Title: Glycine max LOC100775180, Citrate synthase

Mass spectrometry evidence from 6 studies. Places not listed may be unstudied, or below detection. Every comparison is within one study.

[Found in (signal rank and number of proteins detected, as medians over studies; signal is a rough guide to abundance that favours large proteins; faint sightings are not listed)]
- root: rank 1000 of 5500 (1 study)
- leaf: rank 1100 of 4500 (2 studies, 740 to 1400)
- seed: rank 1600 of 3500 (1 study)
- radicle: rank 1600 of 3100 (1 study)
- alternative protein food: rank 2200 of 4300 (1 study)